**Os09g0501850 peptidylprolyl isomerase in Oryza sativa**

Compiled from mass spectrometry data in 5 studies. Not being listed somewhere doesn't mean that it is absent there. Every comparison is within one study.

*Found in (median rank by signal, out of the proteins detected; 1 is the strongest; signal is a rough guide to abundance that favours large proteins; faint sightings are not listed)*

* seed | rank 820 of 6000 (1 study)
* cultured cells | rank 880 of 1900 (1 study)
* seedling | rank 1400 of 4200 (1 study)
* leaf | rank 2600 of 7700 (2 studies)
* shoot (Oryza sativa with Rhizoctonia solani) | rank 2600 of 4300 (1 study)
* shoot | rank 2800 of 4300 (1 study)

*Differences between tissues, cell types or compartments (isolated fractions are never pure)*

* Oryza sativa; seed vs leaf: 4.8× higher (n=3)